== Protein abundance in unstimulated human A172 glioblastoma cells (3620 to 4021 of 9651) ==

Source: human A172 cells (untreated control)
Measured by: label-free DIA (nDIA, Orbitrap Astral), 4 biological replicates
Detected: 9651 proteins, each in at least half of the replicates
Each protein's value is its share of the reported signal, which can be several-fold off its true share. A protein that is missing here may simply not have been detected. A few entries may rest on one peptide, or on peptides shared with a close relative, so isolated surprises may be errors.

3620. ZNF598	34 ppm
3621. TNFAIP2	34 ppm
3622. CD109	34 ppm
3623. TARS2	34 ppm
3624. RPP38	34 ppm
3625. TEX264	34 ppm
3626. GOLPH3	34 ppm
3627. MAPK9	34 ppm
3628. MIPEP	34 ppm
3629. RBBP9	34 ppm
3630. RRP7A	34 ppm
3631. LAMA5	34 ppm
3632. FHIP2A	34 ppm
3633. MSH3	34 ppm
3634. ABCB7	34 ppm
3635. BCKDHA	34 ppm
3636. CCDC134	34 ppm
3637. CFAP298	33 ppm
3638. LRBA	33 ppm
3639. SCRN3	33 ppm
3640. UXT	33 ppm
3641. MRPS33	33 ppm
3642. SASS6	33 ppm
3643. XXYLT1	33 ppm
3644. SELENOH	33 ppm
3645. GABPA	33 ppm
3646. UBE2Q1	33 ppm
3647. POLR2D	33 ppm
3648. CASTOR2	33 ppm
3649. OSBPL10	33 ppm
3650. DNAJB12	33 ppm
3651. PCCB	33 ppm
3652. LRRC57	33 ppm
3653. EPHA7	33 ppm
3654. MAEA	33 ppm
3655. AGRN	33 ppm
3656. MAPK15	33 ppm
3657. FTO	33 ppm
3658. CAPN5	33 ppm
3659. TPX2	33 ppm
3660. TXNRD2	33 ppm
3661. PPP1R13L	33 ppm
3662. ATL1	33 ppm
3663. ALDH16A1	33 ppm
3664. PLK1	33 ppm
3665. LSM14B	33 ppm
3666. RARS2	33 ppm
3667. DIP2A	33 ppm
3668. DHX16	33 ppm
3669. SS18	33 ppm
3670. FKBP5	33 ppm
3671. GGPS1	33 ppm
3672. SAMD1	33 ppm
3673. COIL	33 ppm
3674. ZNF217	33 ppm
3675. RASA1	33 ppm
3676. DNAAF10	33 ppm
3677. DBT	33 ppm
3678. MRM3	33 ppm
3679. STARD13	33 ppm
3680. MFSD1	33 ppm
3681. ADAM9	33 ppm
3682. NMI	33 ppm
3683. DOCK9	33 ppm
3684. FLYWCH1	33 ppm
3685. AK4	33 ppm
3686. COMMD3	33 ppm
3687. LRRC15	33 ppm
3688. SUGP1	33 ppm
3689. ARL6IP4	33 ppm
3690. AGO2	33 ppm
3691. NR4A3	33 ppm
3692. ASCC3	33 ppm
3693. UTP11	33 ppm
3694. ARFGEF1	33 ppm
3695. NFKB2	33 ppm
3696. CUL7	33 ppm
3697. PALS1	33 ppm
3698. COL12A1	33 ppm
3699. FER1L4	33 ppm
3700. GNPDA2	33 ppm
3701. BCR	33 ppm
3702. PTBP3	33 ppm
3703. JMJD6	33 ppm
3704. GINS3	33 ppm
3705. TCIRG1	33 ppm
3706. LACTB2	33 ppm
3707. TNC	33 ppm
3708. CC2D2A	32 ppm
3709. BCS1L	32 ppm
3710. FHOD1	32 ppm
3711. TMEM65	32 ppm
3712. ACBD5	32 ppm
3713. KIF3A	32 ppm
3714. ZRANB2	32 ppm
3715. RBM15B	32 ppm
3716. RTL8A	32 ppm
3717. CTSL	32 ppm
3718. PSMB10	32 ppm
3719. VPS36	32 ppm
3720. ARPIN	32 ppm
3721. DDX10	32 ppm
3722. NFIC	32 ppm
3723. NOL6	32 ppm
3724. CWC15	32 ppm
3725. VPS33A	32 ppm
3726. YTHDC1	32 ppm
3727. SAC3D1	32 ppm
3728. ACSS2	32 ppm
3729. PIP4K2C	32 ppm
3730. ERG28	32 ppm
3731. ZNF346	32 ppm
3732. UBAP2	32 ppm
3733. MRPL27	32 ppm
3734. IFT27	32 ppm
3735. BICD1	32 ppm
3736. GUSB	32 ppm
3737. TSC22D1	32 ppm
3738. SLC27A1	32 ppm
3739. TDRD15	32 ppm
3740. MITD1	32 ppm
3741. NUDT16L1	32 ppm
3742. VPS11	32 ppm
3743. ERGIC2	32 ppm
3744. MPC1	32 ppm
3745. STRIP1	32 ppm
3746. TBC1D24	32 ppm
3747. TTK	32 ppm
3748. HDHD2	32 ppm
3749. NCDN	32 ppm
3750. FAM184A	32 ppm
3751. PHF5A	32 ppm
3752. HPS6	32 ppm
3753. SYNGR3	32 ppm
3754. NRP1	32 ppm
3755. SACS	32 ppm
3756. VASN	32 ppm
3757. DNAJB2	32 ppm
3758. CHD1L	32 ppm
3759. RPP25L	32 ppm
3760. TIMP1	32 ppm
3761. PLCB4	32 ppm
3762. ZNF148	32 ppm
3763. TP53I11	32 ppm
3764. MFN2	32 ppm
3765. UTP4	32 ppm
3766. COMMD9	32 ppm
3767. DGKD	32 ppm
3768. SCFD2	32 ppm
3769. CHD8	32 ppm
3770. NDC1	32 ppm
3771. UBAC2	32 ppm
3772. CCDC9	32 ppm
3773. ZC3H7A	32 ppm
3774. MALT1	32 ppm
3775. KIF1B	32 ppm
3776. RBFOX2	32 ppm
3777. DCUN1D4	32 ppm
3778. LRRC8A	32 ppm
3779. CC2D1B	32 ppm
3780. WNK1	32 ppm
3781. KNSTRN	32 ppm
3782. RBM5	32 ppm
3783. AP3S2	32 ppm
3784. FERMT1	32 ppm
3785. ASF1B	32 ppm
3786. ASF1A	32 ppm
3787. SERF2	32 ppm
3788. NT5C3A	32 ppm
3789. THADA	31 ppm
3790. ALG8	31 ppm
3791. NHSL3	31 ppm
3792. RANBP9	31 ppm
3793. PCYOX1L	31 ppm
3794. SMPD4	31 ppm
3795. MCAM	31 ppm
3796. ANK3	31 ppm
3797. CDC40	31 ppm
3798. PPFIA1	31 ppm
3799. THOC1	31 ppm
3800. SLC35E3	31 ppm
3801. GOLGA3	31 ppm
3802. KIFC1	31 ppm
3803. ZWILCH	31 ppm
3804. PPWD1	31 ppm
3805. POLR2F	31 ppm
3806. MAPKAPK3	31 ppm
3807. STARD7	31 ppm
3808. LRATD2	31 ppm
3809. GALK2	31 ppm
3810. RRM2B	31 ppm
3811. PRKAR2B	31 ppm
3812. ANAPC4	31 ppm
3813. CWC27	31 ppm
3814. KEAP1	31 ppm
3815. TMEM245	31 ppm
3816. RIC8B	31 ppm
3817. TGFB1I1	31 ppm
3818. CEP97	31 ppm
3819. CCDC86	31 ppm
3820. SLC29A1	31 ppm
3821. MRPL48	31 ppm
3822. YIPF6	31 ppm
3823. NCOR2	31 ppm
3824. TSPAN13	31 ppm
3825. METTL16	31 ppm
3826. ARMC9	31 ppm
3827. CLASP2	31 ppm
3828. TMEM106B	31 ppm
3829. TCP11L1	31 ppm
3830. COG4	31 ppm
3831. COL18A1	31 ppm
3832. MBD2	31 ppm
3833. CEP250	31 ppm
3834. URB2	31 ppm
3835. RBM33	31 ppm
3836. CDC42SE1	31 ppm
3837. ATXN7L3B	31 ppm
3838. SEC22A	31 ppm
3839. ALDH5A1	31 ppm
3840. MRPS24	31 ppm
3841. AKAP13	31 ppm
3842. CDC16	31 ppm
3843. PAK4	31 ppm
3844. GMPR2	31 ppm
3845. RAC2	31 ppm
3846. PWP1	31 ppm
3847. RABIF	30 ppm
3848. HECTD3	30 ppm
3849. ANKZF1	30 ppm
3850. AIFM2	30 ppm
3851. TBC1D23	30 ppm
3852. COL4A2	30 ppm
3853. MARK2	30 ppm
3854. EHBP1	30 ppm
3855. SLC35F6	30 ppm
3856. POLR3C	30 ppm
3857. ATPAF1	30 ppm
3858. NCAPG2	30 ppm
3859. ABRAXAS2	30 ppm
3860. CERT1	30 ppm
3861. TXNDC15	30 ppm
3862. HELZ	30 ppm
3863. CTDSPL2	30 ppm
3864. TRIM32	30 ppm
3865. CIAO1	30 ppm
3866. COL5A1	30 ppm
3867. F11R	30 ppm
3868. IL13RA2	30 ppm
3869. PIP5K1A	30 ppm
3870. GPSM1	30 ppm
3871. ELOVL1	30 ppm
3872. CRBN	30 ppm
3873. WRNIP1	30 ppm
3874. MDC1	30 ppm
3875. TRIP4	30 ppm
3876. TAF9	30 ppm
3877. MRPL58	30 ppm
3878. UFSP2	30 ppm
3879. SPG21	30 ppm
3880. TEAD1	30 ppm
3881. HERC2	30 ppm
3882. RPS6KB1	30 ppm
3883. PTGR2	30 ppm
3884. NDE1	30 ppm
3885. EIF2D	30 ppm
3886. BPTF	30 ppm
3887. NOTCH4	30 ppm
3888. RPS19BP1	30 ppm
3889. ATXN3	30 ppm
3890. DGKA	30 ppm
3891. VPS26C	30 ppm
3892. USE1	30 ppm
3893. PPM1A	30 ppm
3894. MORC3	30 ppm
3895. CBLB	30 ppm
3896. INTS5	30 ppm
3897. SIN3A	30 ppm
3898. LTN1	30 ppm
3899. KIF3B	30 ppm
3900. MYO9B	30 ppm
3901. ADA	30 ppm
3902. ARIH1	30 ppm
3903. MMGT1	30 ppm
3904. CCNK	30 ppm
3905. CCDC51	30 ppm
3906. BAD	30 ppm
3907. NBAS	30 ppm
3908. PIEZO1	30 ppm
3909. RAPH1	30 ppm
3910. RIOX1	30 ppm
3911. PPHLN1	30 ppm
3912. ORC3	30 ppm
3913. MEF2D	30 ppm
3914. RPS6KB2	30 ppm
3915. FAM168B	30 ppm
3916. UBR1	30 ppm
3917. DDX24	30 ppm
3918. COG7	30 ppm
3919. ELMOD2	30 ppm
3920. BAIAP2L1	30 ppm
3921. MRPS25	30 ppm
3922. INTS13	30 ppm
3923. AKT2	30 ppm
3924. CTTNBP2NL	30 ppm
3925. GOLGA7	30 ppm
3926. ZMYM3	30 ppm
3927. CMC1	30 ppm
3928. MORF4L1	30 ppm
3929. TIMM8B	30 ppm
3930. MED4	30 ppm
3931. DPY19L1	30 ppm
3932. ADPGK	30 ppm
3933. UTP25	30 ppm
3934. YRDC	30 ppm
3935. SMYD3	29 ppm
3936. LYRM4	29 ppm
3937. MOB2	29 ppm
3938. KIFAP3	29 ppm
3939. VCPIP1	29 ppm
3940. GINS1	29 ppm
3941. DIS3L2	29 ppm
3942. TIMM10	29 ppm
3943. OSBPL5	29 ppm
3944. TMEM87A	29 ppm
3945. MPHOSPH8	29 ppm
3946. P3H4	29 ppm
3947. TARBP2	29 ppm
3948. GTPBP1	29 ppm
3949. MICU1	29 ppm
3950. STK38	29 ppm
3951. SLC20A1	29 ppm
3952. WDR4	29 ppm
3953. CTDP1	29 ppm
3954. RAP2A	29 ppm
3955. ESF1	29 ppm
3956. TBPL1	29 ppm
3957. PAM16	29 ppm
3958. ANPEP	29 ppm
3959. LYRM7	29 ppm
3960. ATP7A	29 ppm
3961. MRI1	29 ppm
3962. FAM241B	29 ppm
3963. SCAMP2	29 ppm
3964. SEMA3C	29 ppm
3965. CAPN7	29 ppm
3966. EPN2	29 ppm
3967. TEX2	29 ppm
3968. CNTNAP1	29 ppm
3969. Mgu	29 ppm
3970. MYH11	29 ppm
3971. HAPLN1	29 ppm
3972. VIPAS39	29 ppm
3973. UBE2S	29 ppm
3974. DCAF1	29 ppm
3975. TOR1B	29 ppm
3976. UBE2L6	29 ppm
3977. BRAT1	29 ppm
3978. TMEM30A	29 ppm
3979. MGLL	29 ppm
3980. HIKESHI	29 ppm
3981. MAK16	29 ppm
3982. PEX14	29 ppm
3983. ISCA1	29 ppm
3984. XPNPEP3	29 ppm
3985. TMEM205	29 ppm
3986. INTS3	29 ppm
3987. KIDINS220	29 ppm
3988. PMS2	29 ppm
3989. ALG5	29 ppm
3990. C5orf22	29 ppm
3991. GHDC	29 ppm
3992. LARS2	29 ppm
3993. ZC3H4	29 ppm
3994. PPP1R12C	29 ppm
3995. SYNRG	29 ppm
3996. STX8	29 ppm
3997. TYRO3	29 ppm
3998. APIP	29 ppm
3999. ERI3	29 ppm
4000. SLFN11	29 ppm
4001. FLYWCH2	29 ppm
4002. SGSH	29 ppm
4003. ACSL6	29 ppm
4004. MAIP1	29 ppm
4005. CARD9	29 ppm
4006. MRPL44	29 ppm
4007. MRPL13	29 ppm
4008. INPP1	29 ppm
4009. REEP4	29 ppm
4010. GBP2	29 ppm
4011. SVIP	29 ppm
4012. TMEM256	29 ppm
4013. ZC3H18	29 ppm
4014. AKAP9	29 ppm
4015. TRMT6	29 ppm
4016. COA3	29 ppm
4017. PREB	29 ppm
4018. DPH5	29 ppm
4019. SPAG1	29 ppm
4020. GRN	29 ppm
4021. FGF2	29 ppm